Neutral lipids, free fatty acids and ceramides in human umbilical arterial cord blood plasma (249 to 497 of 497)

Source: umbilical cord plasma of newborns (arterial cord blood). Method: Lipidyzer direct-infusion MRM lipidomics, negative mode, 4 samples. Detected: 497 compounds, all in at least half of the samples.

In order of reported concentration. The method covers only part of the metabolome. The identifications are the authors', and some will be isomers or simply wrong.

Rank,Molecule
249,TG 15:0_36:2
250,TG 20:1_34:2
251,HexCer with a 24:1 acyl chain
252,TG 20:2_32:0
253,TG 15:0_34:1
254,TG 16:1_30:0
255,DG 16:0_16:0
256,TG 22:5_32:2
257,HexCer with a 16:0 acyl chain
258,TG 16:1_38:3
259,TG 20:5_36:2
260,TG 16:1_40:6
261,TG 58:7_18:0
262,DG 16:0_18:0
263,FA 18:4
264,TG 16:1_33:1
265,TG 18:1_31:1
266,TG 16:1_36:5
267,TG 18:1_28:0
268,TG 18:3_36:4
269,TG 15:0_34:2
270,TG 14:0_34:0
271,Cer 18:0;O2/24:0
272,TG 60:10_22:5
273,TG 18:2_33:0
274,TG 22:5_30:0
275,TG 58:7_18:2
276,TG 20:1_36:2
277,DG 18:1_20:3
278,TG 16:1_35:2
279,DG 18:1_20:4
280,TG 15:0_36:3
281,TG 18:0_36:5
282,CE 14:1
283,TG 14:0_32:0
284,TG 18:3_34:3
285,CE 22:0
286,TG 16:0_40:4
287,Cer 18:0;O2/24:1
288,TG 20:4_36:5
289,TG 18:2_33:2
290,TG 20:2_36:3
291,TG 58:7_22:4
292,TG 14:1_34:1
293,TG 18:2_34:4
294,DG 18:1_22:6
295,TG 20:4_36:0
296,TG 16:1_36:0
297,TG 14:0_38:5
298,DG 16:1_18:1
299,TG 20:3_32:2
300,TG 58:8_20:3
301,TG 16:1_35:1
302,TG 58:7_20:4
303,TG 16:0_32:3
304,TG 18:0_38:3
305,TG 18:2_31:0
306,Cer 18:1;O2/22:0
307,TG 60:11_22:5
308,TG 20:5_36:3
309,TG 58:5_18:1
310,TG 58:6_18:0
311,TG 18:1_32:3
312,TG 18:0_36:0
313,TG 22:4_34:0
314,TG 22:6_33:1
315,TG 18:2_39:1
316,TG 18:2_40:8
317,TG 18:1_30:2
318,TG 18:1_35:0
319,DG 16:1_18:2
320,TG 14:0_38:4
321,TG 20:1_32:1
322,TG 16:1_30:1
323,TG 20:5_32:0
324,TG 16:0_37:2
325,TG 20:2_34:0
326,CE 22:1
327,TG 14:0_32:2
328,TG 22:6_30:1
329,HexCer with a 22:0 acyl chain
330,TG 12:0_34:1
331,CE 18:4
332,Cer 18:0;O2/26:1
333,TG 18:0_30:0
334,TG 20:3_30:0
335,TG 16:0_37:3
336,TG 18:2_37:0
337,TG 18:2_38:2
338,TG 18:1_36:6
339,TG 20:4_30:0
340,TG 20:5_32:1
341,TG 20:1_32:0
342,TG 16:0_33:0
343,TG 17:0_36:4
344,DG 18:0_18:1
345,TG 20:1_36:3
346,TG 20:2_36:1
347,DG 18:1_22:5
348,TG 18:3_38:5
349,TG 14:1_36:2
350,TG 14:1_34:2
351,TG 14:0_38:6
352,TG 18:0_35:1
353,TG 18:0_33:1
354,TG 16:0_36:6
355,TG 22:4_34:3
356,TG 20:4_33:1
357,DG 18:0_18:2
358,TG 18:3_38:4
359,TG 16:0_38:1
360,TG 16:1_38:2
361,TG 20:0_34:1
362,TG 12:0_36:2
363,TG 18:0_30:1
364,TG 18:1_37:2
365,TG 16:0_30:2
366,TG 20:2_34:3
367,TG 17:0_36:1
368,TG 12:0_34:2
369,TG 58:10_22:5
370,TG 20:4_35:1
371,TG 16:1_34:4
372,Cer 18:1;O2/16:0
373,TG 17:0_32:1
374,TG 18:0_38:2
375,TG 18:0_38:7
376,TG 18:2_28:0
377,DG 14:1_18:1
378,TG 18:1_28:1
379,DG 18:2_20:4
380,TG 20:2_36:4
381,TG 18:1_37:3
382,TG 18:3_32:2
383,TG 18:0_34:4
384,TG 18:3_30:0
385,TG 20:1_34:0
386,TG 20:1_36:1
387,TG 58:7_16:0
388,DG 16:0_16:1
389,TG 20:5_34:0
390,TG 58:6_16:0
391,TG 16:1_33:2
392,TG 18:2_31:1
393,DG 16:0_20:4
394,TG 20:5_36:1
395,TG 18:1_37:4
396,TG 20:2_32:2
397,TG 14:0_38:3
398,TG 20:5_36:4
399,TG 12:0_36:3
400,TG 20:4_34:4
401,TG 18:1_37:1
402,TG 14:1_32:0
403,CE 22:2
404,TG 16:1_33:0
405,TG 16:1_35:3
406,TG 16:0_28:1
407,TG 17:0_34:3
408,TG 20:0_32:3
409,TG 18:3_38:6
410,TG 16:0_37:4
411,DG 16:0_22:6
412,DG 16:0_22:5
413,TG 15:0_36:4
414,TG 20:0_36:2
415,TG 16:0_35:0
416,TG 16:0_31:1
417,TG 20:0_34:2
418,TG 58:6_20:4
419,TG 18:2_35:0
420,TG 16:1_31:0
421,TG 20:4_30:1
422,TG 16:0_36:7
423,TG 18:2_38:1
424,TG 16:0_31:0
425,TG 18:2_30:2
426,TG 17:0_32:0
427,TG 16:1_32:3
428,TG 18:1_26:0
429,TG 18:1_38:0
430,TG 22:4_30:0
431,DG 18:2_22:6
432,TG 20:4_33:0
433,TG 14:1_36:1
434,TG 14:0_36:0
435,TG 14:0_35:2
436,TG 18:2_32:3
437,TG 15:0_40:7
438,TG 20:0_32:4
439,TG 15:0_34:3
440,TG 20:2_30:0
441,TG 20:5_38:5
442,TG 14:0_36:5
443,TG 18:2_36:6
444,TG 20:1_36:4
445,TG 20:5_34:3
446,TG 16:0_28:0
447,TG 14:1_32:1
448,TG 20:3_30:1
449,DG 16:1_20:4
450,TG 18:3_33:1
451,TG 18:3_38:3
452,TG 58:2_18:1
453,TG 18:3_36:0
454,TG 14:1_36:3
455,TG 18:1_34:6
456,TG 18:2_37:2
457,TG 17:0_34:0
458,TG 18:2_28:1
459,TG 16:0_38:0
460,TG 18:1_34:5
461,DG 14:0_18:1
462,TG 14:0_30:0
463,TG 16:0_40:3
464,TG 20:4_31:0
465,TG 20:4_33:2
466,TG 20:1_34:3
467,TG 15:0_32:1
468,TG 16:0_40:2
469,TG 18:0_32:3
470,TG 20:1_32:2
471,TG 16:0_33:3
472,TG 18:3_30:1
473,TG 18:0_33:0
474,TG 16:0_37:1
475,TG 15:0_36:1
476,TG 58:3_18:1
477,TG 16:1_31:1
478,TG 20:0_36:3
479,TG 14:0_34:4
480,TG 18:3_36:5
481,TG 18:1_29:0
482,TG 15:0_32:0
483,TG 14:0_33:1
484,TG 20:0_32:1
485,TG 22:1_32:3
486,TG 14:0_38:2
487,TG 12:0_36:4
488,TG 14:0_35:1
489,TG 15:0_34:0
490,TG 20:0_32:0
491,TG 16:1_30:2
492,TG 16:1_28:0
493,TG 16:0_34:5
494,TG 18:0_31:0
495,TG 14:0_30:1
496,TG 17:0_32:2
497,TG 14:1_34:3